# Oryza sativa LOC_Os03g12250 – Leucine Rich Repeat family protein, expressed

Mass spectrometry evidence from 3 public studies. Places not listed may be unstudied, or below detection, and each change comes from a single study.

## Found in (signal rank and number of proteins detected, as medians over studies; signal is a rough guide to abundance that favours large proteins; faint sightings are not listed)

  shoot | no. 510 of 4300 (1 study)
  shoot (Oryza sativa with Rhizoctonia solani) | no. 520 of 4300 (1 study)
  leaf | no. 1600 of 4500 (2 studies, 540 to 2700)
  leaf (Oryza sativa with Magnaporthe oryzae) | no. 1500 of 2300 (1 study)

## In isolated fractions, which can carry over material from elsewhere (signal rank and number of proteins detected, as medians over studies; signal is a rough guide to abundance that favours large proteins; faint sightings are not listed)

  shoot, extracellular vesicles | no. 85 of 3900 (1 study)
  shoot, extracellular vesicles (Oryza sativa with Rhizoctonia solani) | no. 110 of 3300 (1 study)